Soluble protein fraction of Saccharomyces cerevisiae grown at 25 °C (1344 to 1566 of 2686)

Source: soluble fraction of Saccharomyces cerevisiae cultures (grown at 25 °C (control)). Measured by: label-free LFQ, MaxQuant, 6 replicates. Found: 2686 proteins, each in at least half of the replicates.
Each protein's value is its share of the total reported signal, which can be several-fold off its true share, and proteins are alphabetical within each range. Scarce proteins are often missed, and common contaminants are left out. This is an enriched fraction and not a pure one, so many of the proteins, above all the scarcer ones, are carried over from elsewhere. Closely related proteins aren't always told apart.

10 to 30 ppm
- ABZ1 Aminodeoxychorismate synthase | annotated in: cytoplasm
- ABZ2 Aminodeoxychorismate lyase | annotated in: cytoplasm
- ADH5 Alcohol dehydrogenase 5 | annotated in: cytoplasm
- AGX1 Alanine--glyoxylate aminotransferase 1
- ALT2 Inactive alanine aminotransferase | annotated in: cytoplasm and nucleus
- APL5 AP-3 complex subunit delta | annotated in: Golgi and cytoplasmic vesicle
- APS3 AP-3 complex subunit sigma | annotated in: Golgi and cytoplasmic vesicle membrane
- APT2 Adenine phosphoribosyltransferase 2 | annotated in: cytoplasm
- ARG5,6 Protein ARG5,6, mitochondrial | annotated in: mitochondrion
- ARG8 Acetylornithine aminotransferase, mitochondrial | annotated in: mitochondrion
- ATP3 ATP synthase subunit gamma, mitochondrial | annotated in: mitochondrion
- AVL9 Late secretory pathway protein AVL9 | annotated in: cytoplasm
- AYR1 NADPH-dependent 1-acyldihydroxyacetone phosphate reductase | annotated in: lipid droplet and mitochondrion
- BNA7 Kynurenine formamidase
- BUD27 Bud site selection protein 27 | annotated in: cytoplasm
- CAB3 Coenzyme A biosynthesis protein 3 | annotated in: cytoplasm
- CAC2 Chromatin assembly factor 1 subunit B | annotated in: nucleus
- CBC2 Nuclear cap-binding protein subunit 2 | annotated in: nucleus and cytoplasm
- CBR1 NADH-cytochrome b5 reductase 1 | annotated in: mitochondrion
- CCR4 CCR4-Not complex 3'-5'-exoribonuclease subunit Ccr4 | annotated in: cytoplasm and nucleus
- CDC23 Anaphase-promoting complex subunit CDC23 | annotated in: nucleus and chromosome
- CDC28 Cyclin-dependent kinase 1
- CET1 mRNA-capping enzyme subunit beta | annotated in: nucleus
- CFD1 Cytosolic Fe-S cluster assembly factor CFD1 | annotated in: cytoplasm
- CGI121 EKC/KEOPS complex subunit CGI121 | annotated in: nucleus and chromosome
- CHO2 Phosphatidylethanolamine N-methyltransferase | annotated in: endoplasmic reticulum
- CIR1 Probable electron transfer flavoprotein subunit beta | annotated in: mitochondrion
- CKS1 Cyclin-dependent kinases regulatory subunit
- COX4 Cytochrome c oxidase subunit 4, mitochondrial | annotated in: mitochondrion
- CPR2 Peptidyl-prolyl cis-trans isomerase B | annotated in: secreted
- CPR7 Peptidyl-prolyl cis-trans isomerase CYP7
- DCP1 mRNA-decapping enzyme subunit 1 | annotated in: cytoplasm and p-body
- DIP2 U3 small nucleolar RNA-associated protein 12 | annotated in: nucleus and nucleolus
- DOG2/DOG1 2-deoxyglucose-6-phosphate phosphatase 2
- DOP1 Protein DOP1 | annotated in: Golgi
- DOT6 Transcriptional regulatory protein DOT6 | annotated in: nucleus
- DPB4 DNA polymerase epsilon subunit D | annotated in: nucleus
- DPH2 2-(3-amino-3-carboxypropyl)histidine synthase subunit 2 | annotated in: cytoplasm
- DSE4 Glucan endo-1,3-beta-D-glucosidase 1 | annotated in: secreted and cell wall
- DUG2 Probable di- and tripeptidase DUG2 | annotated in: cytoplasm and nucleus
- DUS1 tRNA-dihydrouridine(16/17) synthase [NAD(P)(+)]
- ECM38 Glutathione hydrolase proenzyme | annotated in: vacuole
- EFR3 Protein EFR3
- EGH1 Ergosteryl-beta-glucosidase | annotated in: cytoplasm and cytosol
- ENT5 Epsin-5 | annotated in: cytoplasm and endosome membrane
- ERG26 Sterol-4-alpha-carboxylate 3-dehydrogenase ERG26, decarboxylating | annotated in: endoplasmic reticulum
- FAP7 Adenylate kinase isoenzyme 6 homolog FAP7 | annotated in: cytoplasm and nucleus
- FAU1 5-formyltetrahydrofolate cyclo-ligase | annotated in: mitochondrion
- FCF2 rRNA-processing protein FCF2 | annotated in: nucleus and nucleolus
- FCP1 RNA polymerase II subunit A C-terminal domain phosphatase | annotated in: nucleus
- FMN1 Riboflavin kinase | annotated in: microsome and mitochondrion
- FMS1 Polyamine oxidase FMS1
- FOL2 GTP cyclohydrolase 1
- FOL3 Dihydrofolate synthetase | annotated in: cytoplasm
- FUN30 ATP-dependent helicase FUN30 | annotated in: nucleus and chromosome
- GAL83 SNF1 protein kinase subunit beta-3 | annotated in: cytoplasm and nucleus
- GCD10 tRNA (adenine(58)-N(1))-methyltransferase non-catalytic subunit TRM6 | annotated in: nucleus
- GCD2 Translation initiation factor eIF2B subunit delta | annotated in: cytoplasm and cytosol
- GCD7 Translation initiation factor eIF2B subunit beta | annotated in: cytoplasm and cytosol
- GCN3 Translation initiation factor eIF2B subunit alpha | annotated in: cytoplasm and cytosol
- GDB1 Glycogen debranching enzyme | annotated in: mitochondrion and cytoplasm
- GGA1 ADP-ribosylation factor-binding protein GGA1 | annotated in: Golgi
- GLO3 ADP-ribosylation factor GTPase-activating protein GLO3 | annotated in: Golgi
- GPM2 Phosphoglycerate mutase 2 | annotated in: cytoplasm
- GTB1 Glucosidase 2 subunit beta | annotated in: endoplasmic reticulum
- GTT1 Glutathione S-transferase 1 | annotated in: endoplasmic reticulum
- GYP5 GTPase-activating protein GYP5 | annotated in: cytoplasm and bud
- HFD1 Fatty aldehyde dehydrogenase HFD1 | annotated in: lipid droplet and mitochondrion
- HIF1 HAT1-interacting factor 1 | annotated in: nucleus
- HIS6 1-(5-phosphoribosyl)-5-[(5-phosphoribosylamino)methylideneamino] imidazole-4-carboxamide isomerase | annotated in: cytoplasm
- HRB1 Serine/arginine (SR)-type shuttling mRNA binding protein HRB1 | annotated in: cytoplasm and nucleus
- HSE1 Class E vacuolar protein-sorting machinery protein HSE1 | annotated in: endosome membrane
- HSP150 Cell wall mannoprotein HSP150 | annotated in: secreted and cell wall
- HSU1 Homocysteine/cysteine synthase | annotated in: cytoplasm
- HXT5 Probable glucose transporter HXT5 | annotated in: membrane
- ICP55 Intermediate cleaving peptidase 55 | annotated in: nucleus and mitochondrion
- IGO2 mRNA stability protein IGO2 | annotated in: cytoplasm and nucleus
- INP51 Phosphatidylinositol 4,5-bisphosphate 5-phosphatase INP51 | annotated in: cytoplasm and cytoskeleton
- INP53 Polyphosphatidylinositol phosphatase INP53 | annotated in: cytoplasm
- IWR1 RNA polymerase II nuclear localization protein IWR1 | annotated in: cytoplasm and nucleus
- JIP5 WD repeat-containing protein JIP5 | annotated in: nucleus and nucleolus
- JJJ3 Diphthamide biosynthesis protein 4 | annotated in: cytoplasm and nucleus
- KAE1 tRNA N6-adenosine threonylcarbamoyltransferase | annotated in: cytoplasm and nucleus
- KAP120 Importin beta-like protein KAP120 | annotated in: cytoplasm and nucleus
- KRE5 Killer toxin-resistance protein 5 | annotated in: endoplasmic reticulum
- KRE6 Beta-glucan synthesis-associated protein KRE6 | annotated in: Golgi
- KRR1 KRR1 small subunit processome component | annotated in: nucleus and nucleolus
- LEC1 PX domain-containing protein LEC1 | annotated in: endoplasmic reticulum and lipid droplet
- LOS1 Exportin-T | annotated in: nucleus and cytoplasm
- LSM12 Protein LSM12 | annotated in: cytoplasm and nucleus
- LSM2 LSM complex subunit LSM2 | annotated in: nucleus and nucleolus
- LSM3 LSM complex subunit LSM3 | annotated in: nucleus and nucleolus
- MDE1 Methylthioribulose-1-phosphate dehydratase | annotated in: cytoplasm
- MET10 Sulfite reductase [NADPH] flavoprotein component
- MET18 DNA repair/transcription protein MET18/MMS19 | annotated in: nucleus
- MET7 Folylpolyglutamate synthase | annotated in: mitochondrion and cytoplasm
- MIL1 Probable lipase MIL1 | annotated in: Golgi and early endosome membrane
- MIT1 Transcriptional regulator MIT1 | annotated in: cytoplasm and nucleus
- MLC2 Myosin light chain 2 | annotated in: bud neck
- MRC1 Mediator of replication checkpoint protein 1 | annotated in: nucleus
- MRP1 Small ribosomal subunit protein mS43 | annotated in: mitochondrion
- MRP4 Small ribosomal subunit protein uS2m | annotated in: mitochondrion
- MRPS35 Small ribosomal subunit protein mS45 | annotated in: mitochondrion
- MRS6 Rab proteins geranylgeranyltransferase component A
- MSH2 DNA mismatch repair protein MSH2 | annotated in: nucleus
- MSH6 DNA mismatch repair protein MSH6 | annotated in: nucleus
- MSR1 Arginine--tRNA ligase, mitochondrial | annotated in: mitochondrion
- MTQ2 eRF1 methyltransferase catalytic subunit MTQ2 | annotated in: cytoplasm and nucleus
- MYO1 Myosin-1
- MYO3 Myosin-3 | annotated in: cytoplasm and cytoskeleton
- NAF1 H/ACA ribonucleoprotein complex non-core subunit NAF1 | annotated in: nucleus
- NAR1 Cytosolic Fe-S cluster assembly factor NAR1 | annotated in: cytoplasm and nucleus
- NGL2 RNA exonuclease NGL2 | annotated in: cytoplasm and nucleus
- NHP10 Non-histone protein 10 | annotated in: nucleus
- NOB1 20S-pre-rRNA D-site endonuclease NOB1 | annotated in: cytoplasm and nucleus
- NOC2 Nucleolar complex protein 2 | annotated in: nucleus and nucleolus
- NOC3 Nucleolar complex-associated protein 3 | annotated in: nucleus and nucleolus
- NOP14 Nucleolar complex protein 14 | annotated in: nucleus and nucleolus
- NRK1 Nicotinamide riboside kinase
- NUP133 Nucleoporin NUP133 | annotated in: nucleus and nuclear pore complex
- NUP188 Nucleoporin NUP188 | annotated in: nucleus and nuclear pore complex
- OCA1 Putative tyrosine-protein phosphatase OCA1 | annotated in: cytoplasm
- PAN2 PAN2-PAN3 deadenylation complex catalytic subunit PAN2 | annotated in: cytoplasm
- PAP2 Poly(A) RNA polymerase protein 2 | annotated in: nucleus
- PBS2 MAP kinase kinase PBS2 | annotated in: cytoplasm
- PCC1 EKC/KEOPS complex subunit PCC1 | annotated in: nucleus and chromosome
- PDR16 Phosphatidylinositol transfer protein PDR16 | annotated in: lipid droplet and microsome membrane
- PDS5 Sister chromatid cohesion protein PDS5 | annotated in: nucleus
- PET9 ADP,ATP carrier protein 2 | annotated in: mitochondrion
- PHO5 Repressible acid phosphatase | annotated in: secreted
- PHO84 Inorganic phosphate transporter PHO84 | annotated in: cell membrane and vacuole
- PLB2 Lysophospholipase 2 | annotated in: secreted and cell wall
- PNO1 Pre-rRNA-processing protein PNO1 | annotated in: cytoplasm and nucleus
- POL31 DNA polymerase delta small subunit | annotated in: nucleus
- PSK1 Serine/threonine-protein kinase PSK1 | annotated in: cytoplasm
- PUF3 mRNA-binding protein PUF3 | annotated in: mitochondrion and cytoplasm
- RAD27 Flap endonuclease 1 | annotated in: nucleus and nucleolus
- RAD5 DNA repair protein RAD5 | annotated in: cytoplasm and nucleus
- RAM2 Protein farnesyltransferase/geranylgeranyltransferase type-1 subunit alpha | annotated in: cytoplasm
- RAT1 5'-3' exoribonuclease 2 | annotated in: nucleus
- RBA50 RNA polymerase II-associated protein RBA50 | annotated in: cytoplasm
- RBK1 Ribokinase | annotated in: cytoplasm and nucleus
- RCL1 rRNA processing protein RCL1 | annotated in: nucleus and nucleolus
- REI1 Cytoplasmic 60S subunit biogenesis factor REI1 | annotated in: cytoplasm
- RFC1 Replication factor C subunit 1 | annotated in: nucleus
- RFS1 Protein RFS1 | annotated in: cytoplasm and membrane raft
- RIB1 GTP cyclohydrolase-2
- RIP1 Cytochrome b-c1 complex subunit Rieske, mitochondrial | annotated in: mitochondrion
- RLP7 Ribosome biogenesis protein RLP7 | annotated in: nucleus and nucleolus
- RNY1 Ribonuclease T2-like | annotated in: vacuole and cytoplasm
- RPC10 DNA-directed RNA polymerases I, II, and III subunit RPABC4 | annotated in: nucleus and nucleolus
- RPC31 DNA-directed RNA polymerase III subunit RPC7 | annotated in: nucleus
- RPD3 Histone deacetylase RPD3 | annotated in: cytoplasm and nucleus
- RPF1 Ribosome production factor 1 | annotated in: nucleus and nucleolus
- RPL24B Large ribosomal subunit protein eL24B | annotated in: cytoplasm
- RQC1 Ribosome quality control complex subunit 1 | annotated in: cytoplasm
- RRP3 ATP-dependent rRNA helicase RRP3 | annotated in: nucleus
- RSA4 Ribosome assembly protein 4 | annotated in: nucleus and nucleolus
- RSC2 Chromatin structure-remodeling complex subunit RSC2 | annotated in: nucleus
- RSC9 Chromatin structure-remodeling complex subunit RSC9 | annotated in: nucleus
- RSE1 Pre-mRNA-splicing factor RSE1 | annotated in: nucleus
- SAM50 Sorting assembly machinery 50 kDa subunit | annotated in: mitochondrion
- SAP190 SIT4-associating protein SAP190 | annotated in: cytoplasm
- SDC1 COMPASS component SDC1 | annotated in: nucleus
- SDO1 Ribosome maturation protein SDO1 | annotated in: cytoplasm and nucleus
- SEC9 Protein transport protein SEC9
- SEM1 26S proteasome complex subunit SEM1
- SER3 D-3-phosphoglycerate dehydrogenase 1
- SHE3 SWI5-dependent HO expression protein 3 | annotated in: endoplasmic reticulum
- SIS2 Phosphopantothenoylcysteine decarboxylase subunit SIS2 | annotated in: nucleus and cytoplasm
- SKI3 Superkiller protein 3 | annotated in: cytoplasm and nucleus
- SKI6 Exosome complex component SKI6 | annotated in: cytoplasm and nucleus
- SKI8 Antiviral protein SKI8 | annotated in: cytoplasm and nucleus
- SKY1 Serine/threonine-protein kinase SKY1
- SLK19 Kinetochore protein SLK19 | annotated in: chromosome and centromere
- SNF2 Transcription regulatory protein SNF2 | annotated in: nucleus
- SOL4 6-phosphogluconolactonase 4 | annotated in: cytoplasm
- SPB4 ATP-dependent rRNA helicase SPB4 | annotated in: nucleus and nucleolus
- SPE1 Ornithine decarboxylase | annotated in: cytoplasm
- SPT4 Transcription elongation factor SPT4 | annotated in: nucleus and chromosome
- SQS1 Protein SQS1 | annotated in: cytoplasm and nucleus
- SRB2 Mediator of RNA polymerase II transcription subunit 20 | annotated in: nucleus
- SRB8 Mediator of RNA polymerase II transcription subunit 12 | annotated in: nucleus
- SSL2 General transcription and DNA repair factor IIH helicase/translocase subunit XPB/SSL2 | annotated in: nucleus
- SST2 Protein SST2
- STH1 Nuclear protein STH1/NPS1 | annotated in: nucleus
- SUA5 Threonylcarbamoyl-AMP synthase | annotated in: cytoplasm and nucleus
- SUM1 Suppressor of mar1-1 protein | annotated in: nucleus
- SWI3 SWI/SNF complex subunit SWI3 | annotated in: nucleus
- TAT1 Valine/tyrosine/tryptophan amino-acid permease 1 | annotated in: membrane
- TFA2 Transcription initiation factor IIE subunit beta | annotated in: nucleus
- TFG1 Transcription initiation factor IIF subunit alpha | annotated in: nucleus
- TFG2 Transcription initiation factor IIF subunit beta | annotated in: nucleus
- TIF11 Eukaryotic translation initiation factor 1A
- TIM44 Mitochondrial import inner membrane translocase subunit TIM44 | annotated in: mitochondrion
- TMA22 Translation machinery-associated protein 22 | annotated in: cytoplasm
- TMA64 Translation machinery-associated protein 64
- TOA1 Transcription initiation factor IIA large subunit | annotated in: cytoplasm and nucleus
- TRS120 Trafficking protein particle complex II-specific subunit 120 | annotated in: Golgi
- TY1B-BL Transposon Ty1-BL Gag-Pol polyprotein | annotated in: cytoplasm and nucleus
- UBA4 Adenylyltransferase and sulfurtransferase UBA4 | annotated in: cytoplasm and cytosol
- UBC9 SUMO-conjugating enzyme UBC9 | annotated in: nucleus
- UBP2 Ubiquitin carboxyl-terminal hydrolase 2
- UBR1 E3 ubiquitin-protein ligase UBR1
- URH1 Uridine nucleosidase | annotated in: cytoplasm and nucleus
- UTP10 U3 small nucleolar RNA-associated protein 10 | annotated in: nucleus and nucleolus
- UTP20 U3 small nucleolar RNA-associated protein 20 | annotated in: cytoplasm and nucleus
- UTP7 U3 small nucleolar RNA-associated protein 7 | annotated in: nucleus and nucleolus
- YAP1 AP-1-like transcription factor YAP1 | annotated in: nucleus and cytoplasm
- YBR242W 5'-deoxynucleotidase YBR242W
- YDR061W Uncharacterized ABC transporter ATP-binding protein YDR061W | annotated in: mitochondrion
- YER134C Putative magnesium-dependent phosphatase YER134C | annotated in: cytoplasm and nucleus
- YHR112C Uncharacterized trans-sulfuration enzyme YHR112C
- YHR127W Uncharacterized protein YHR127W
- YKE2 Prefoldin subunit 6 | annotated in: nucleus
- YKL069W Free methionine-R-sulfoxide reductase | annotated in: cytoplasm and nucleus
- YLR225C Uncharacterized SVF1-like protein YLR225C | annotated in: cytoplasm
- YMC1 Mitochondrial glycine transporter YMC1 | annotated in: mitochondrion
- YMR090W UPF0659 protein YMR090W | annotated in: cytoplasm
- YNL208W Uncharacterized protein YNL208W | annotated in: mitochondrion
- YOR111W dTTP/UTP pyrophosphatase | annotated in: cytoplasm
- YPL245W Uncharacterized protein YPL245W | annotated in: cytoplasm and nucleus
- YPT31 GTP-binding protein YPT31/YPT8 | annotated in: Golgi